## SSNA1 (Uncharacterized protein), Sus scrofa

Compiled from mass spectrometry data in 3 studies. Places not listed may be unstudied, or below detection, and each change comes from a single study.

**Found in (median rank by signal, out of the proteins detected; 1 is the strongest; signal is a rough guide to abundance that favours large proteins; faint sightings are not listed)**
- sperm [no. 450 of 1800 (1 study)]
- sperm [no. 760 of 1700 (1 study)]
- pancreatic ductal organoids [no. 5500 of 8300 (1 study)]